Title: Tc00.1047053503719.20, Small ribosomal subunit protein uS2 in Trypanosoma cruzi

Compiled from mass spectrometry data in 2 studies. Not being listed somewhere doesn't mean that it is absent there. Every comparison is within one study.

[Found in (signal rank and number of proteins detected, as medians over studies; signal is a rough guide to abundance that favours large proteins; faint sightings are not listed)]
cultured cells | rank 250 of 2600 (2 studies, 230 to 270)
cultured cells | rank 240 of 1900 (1 study)
cultured cells (Trypanosoma cruzi with Rattus norvegicus) | rank 510 of 3100 (1 study)

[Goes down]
Trypanosoma cruzi Sylvio X10 metacyclic trypomastigotes purified from culture vs Trypanosoma cruzi Sylvio X10 epimastigotes from axenic culture; metacyclic trypomastigotes vs epimastigotes: 2x (n=4)
Trypanosoma cruzi Sylvio X10 amastigotes purified from infected H9-C2 cardiomyocyte cultures vs Trypanosoma cruzi Sylvio X10 epimastigotes from axenic culture; amastigotes vs epimastigotes: 1.7x (n=4)